## Bacteroides thetaiotaomicron BT_3637 – AAA-ATPase_like domain-containing protein

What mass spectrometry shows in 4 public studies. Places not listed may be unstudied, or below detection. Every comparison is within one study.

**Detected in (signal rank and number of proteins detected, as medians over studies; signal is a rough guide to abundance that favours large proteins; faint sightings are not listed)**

- cultured cells [no. 1100 of 1900 (4 studies, 550 to 1300)]
- cultured cells (Bacteroides thetaiotaomicron with Agathobacter rectalis) [no. 1300 of 2000 (1 study)]

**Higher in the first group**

- egg-white protein vs glucose as sole carbon source [Bacteroides thetaiotaomicron VPI-5482 cultures in minimal medium]: 1.8-fold (n=3)
- BT1221 (G6PDH) deletion vs wild type [whole cells of Bacteroides thetaiotaomicron VPI-5482]: 1.6-fold (n=6)